Title: Abitram Protein Abitram, Mus musculus [Q80ZQ9]

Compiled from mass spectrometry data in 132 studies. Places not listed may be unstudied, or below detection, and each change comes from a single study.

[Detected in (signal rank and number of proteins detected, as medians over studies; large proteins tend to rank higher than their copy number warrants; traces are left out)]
cardiac outflow tract — #1600 of 6200 (1 study)
BV-2 cells — #2200 of 7100 (2 studies, 1900 to 2500)
primary myoblasts — #2100 of 6000 (1 study)
immortalized bone marrow-derived macrophages — #2000 of 5100 (3 studies, 1800 to 3700)
small cell lung cancer cells — #2200 of 5700 (1 study)
glomerulus — #2400 of 6300 (1 study)
blood progenitor cells — #2800 of 8300 (1 study)
IMG microglial cells — #2900 of 7700 (2 studies, 2100 to 3800)
hematopoietic progenitor cells — #2800 of 6600 (1 study)
Ba/F3 cells — #2300 of 4300 (2 studies, 2000 to 2600)
cytotoxic T cells — #3000 of 6600 (5 studies, 1900 to 4300)
CD8+ T cells — #3000 of 6800 (9 studies, middle half 2500 to 3700)
activated splenocytes — #2700 of 5000 (1 study)
round spermatids — #2900 of 6100 (2 studies, 2600 to 3300)
Hoxb8 progenitor cells — #2600 of 4800 (1 study)
retinal progenitor cells — #2600 of 4700 (1 study)
pancreatic islets — #3500 of 8500 (2 studies, 2500 to 4600)
cultured microglia — #3200 of 7000 (1 study)
marginal zone B cells — #2800 of 4900 (1 study)
splenic marginal zone B cells — #2800 of 4900 (1 study)
RAW264.7 cells — #2800 of 5100 (2 studies, 2600 to 3100)
spermatocytes — #3400 of 7000 (1 study)
ovary — #3700 of 7900 (1 study)
thymus — #3700 of 7800 (3 studies, 2200 to 5500)
testis — #3800 of 8400 (3 studies, 3000 to 4700)
preCFU-E bone marrow progenitors — #2800 of 4400 (1 study)
pancreatic cancer organoids — #3000 of 5100 (1 study)
E0771 cells — #3300 of 6000 (1 study)
lymph node T cells — #3600 of 7000 (1 study)
spermatogonia — #3700 of 7300 (1 study)
T cells — #3600 of 6800 (2 studies, 3100 to 4100)
fibroblasts — #3000 of 4800 (1 study)
mIMCD-3 cells — #3100 of 5100 (2 studies, 2600 to 3600)
spinal cord neural stem cells — #3200 of 5400 (1 study)
head — #3400 of 5800 (1 study)
preMegE bone marrow progenitors — #2900 of 4200 (1 study)
CD4+ T cells — #3800 of 7100 (7 studies, 2000 to 4300)
B16-F10 cells — #3900 of 7400 (1 study)
kidney medullary cells — #2900 of 4200 (1 study)
posterior presomitic mesoderm — #3900 of 7400 (1 study)
spleen B cells — #3500 of 5900 (2 studies, 3000 to 4000)
somites — #4000 of 7500 (1 study)
embryonic fibroblasts — #4000 of 7300 (8 studies, middle half 3600 to 4400)
peritoneal macrophages — #3800 of 6800 (1 study)
muscle stem cells — #3800 of 6900 (1 study)
liver-recruited macrophages — #3200 of 4600 (1 study)
Hepa 1-6 cells — #4100 of 7800 (1 study)
anterior presomitic mesoderm — #4100 of 7500 (1 study)
spleen — #4200 of 8100 (5 studies, 3000 to 5700)
C2C12 cells — #4000 of 7200 (1 study)
Th2 cells — #4100 of 7200 (1 study)
splenic red pulp macrophages — #3800 of 6400 (1 study)
B16 cells — #3600 of 5600 (1 study)
embryo — #3700 of 5700 (1 study)
LM3 cells — #3700 of 5800 (1 study)
bEnd.3 cells — #3600 of 5600 (1 study)
embryonic stem cells — #3900 of 6100 (9 studies, middle half 3200 to 4000)
pancreatic epithelial cells — #3600 of 5400 (1 study)
gastruloids — #3700 of 5500 (1 study)
embryonic cerebral cortex — #3700 of 5300 (1 study)
ML-1 cells — #4200 of 7000 (1 study)
LLC cells — #3700 of 5500 (1 study)
γδT17 cells — #4000 of 6100 (1 study)
activated B cells — #4500 of 7800 (2 studies, 4400 to 4600)
gonadal white adipocytes — #4500 of 7600 (1 study)
bone marrow-derived macrophages — #4300 of 7000 (4 studies, 3500 to 4900)
spinal cord stem cell cultures — #4500 of 7700 (1 study)
kidney — #4500 of 7500 (2 studies, 4100 to 4900)
AML cells — #3900 of 5600 (1 study)
B cells — #4300 of 6800 (2 studies, 3600 to 5000)
lung — #4300 of 6600 (1 study)
liver — #5200 of 8600 (3 studies, 3400 to 5800)
mast cells — #4600 of 6600 (1 study)
intestine — #5100 of 8000 (1 study)
bone marrow inflammatory monocytes — #4700 of 6700 (1 study)
intestinal epithelial cells — #4900 of 7300 (1 study)
stomach — #5200 of 7700 (1 study)
microglia — #5100 of 7400 (3 studies, 2300 to 6700)
podocytes — #5200 of 7400 (1 study)
spinal cord macrophages — #5600 of 8400 (1 study)
colon — #6000 of 9400 (2 studies, 5700 to 6200)

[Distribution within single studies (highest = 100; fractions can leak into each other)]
BV-2 cells 100, microglia 77, cultured microglia 34
fractions of neural stem cells: cytosol 100, whole 55, nucleus 7

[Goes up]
anti-IgM (40 h) vs naive, in B cells purified from lymph nodes of adult C57BL/6 mice: 1.6× (n=3)
anti-IgM + anti-CD40 (40 h) vs naive, in B cells purified from lymph nodes of adult C57BL/6 mice: 1.7× (n=3)
leukemia with heterozygous mutant IL7R vs control pro/pre-B cells, in sorted CD45-intermediate B220-intermediate IgM-negative pro- and pre-B cell precursors from bone marrow of mice: 1.6× (n=3)
CD3/CD28 stimulation for 48 h vs not stimulated, Foxk1 knockout, in CD8+ T cells from wild-type mice: 1.6× (n=4)
32 °C vs 37 °C, both in 350 mOsm/l medium, in quiescent primary lung fibroblasts from mice, grown to confluence in culture: 1.4× (n=2)
IgE and IL-33 vs untreated, in cultured primary mouse mast cells: 1.5× (n=4)
IL-4 and IL-33 vs untreated, in cultured primary mouse mast cells: 1.9× (n=4)
IgE, IL-4 and IL-33 vs untreated, in cultured primary mouse mast cells: 1.7× (n=4)
Pkp2 conditional knockout vs control, in right ventricle of mice: 1.4× (n=5)

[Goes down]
Compound 27 Elovl1 inhibitor (7 days) vs vehicle, in membrane fraction of bone marrow cells from INR leukemic mice co-cultured with bone marrow endothelial cells: 3.8× (n=3)
4 weeks vs 1 week of age, in brain of C57BL/6J mice: 1.8× (n=9)
CYLD-deficient vs wild-type, day 3 of reprogramming, in mouse embryonic fibroblasts and early iPSC colonies during reprogramming with Yamanaka factors: 2.2× (n=3)
CYLD-deficient vs wild-type, day 4 of reprogramming, in mouse embryonic fibroblasts and early iPSC colonies during reprogramming with Yamanaka factors: 2.2× (n=3)
Clpp knockout plus Lonp1 knockdown vs control, in immortalized mouse embryonic fibroblasts: quantified only in control (n=3)
Lonp1 siRNA knockdown vs non-targeting siRNA, both in Clpp knockout cells, in immortalized mouse embryonic fibroblasts: quantified only in CLPP KO (n=3)
48 h of epiblast-like cell induction vs untreated, in mouse embryonic stem cells (E14TG2a) differentiated towards epiblast-like cells: 1.5× (n=4)
72 h of epiblast-like cell induction vs untreated, in mouse embryonic stem cells (E14TG2a) differentiated towards epiblast-like cells: 1.6× (n=4)
epiblast-like cells (48 h differentiation) vs naive embryonic stem cells, both wild type, in epiblast-like cells differentiated for 48 h from mouse J1 embryonic stem cells vs naive mouse J1 embryonic stem cells cultured in 2i/LIF: 2.1× (n=3)
6-AN/Cys@ZIF-8 (24 h) vs untreated, in mouse Hepa1-6 hepatoma cells: 2.8× (n=4)
day 4 neutrophils vs day 0 progenitors, control cells, in neutrophils differentiated from mouse Hoxb8 cells for 4 days vs mouse Hoxb8 cell-derived progenitors, before differentiation: quantified only in d0 control (n=3)
Mycobacterium tuberculosis infection (MOI 5, 24 h) vs uninfected, in J774.2 mouse macrophage cells: 5.6× (n=3)
4 weeks vs 1 week of age, in kidney of C57BL/6J mice: 1.9× (n=10)
postnatal day 15 vs day 10, in oocytes isolated from mouse ovaries: 2.7× (n=6)
beta-cell Vps41 knockout vs floxed control, in pancreatic islets of female mice: 1.9× (n=3)

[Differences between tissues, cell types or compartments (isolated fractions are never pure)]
kidney vs liver, ZT10, in Mus musculus nuclear extract: 2.4× higher (n=3)
nucleus vs cytosol, in mouse neural stem cells: 11× lower (n=4)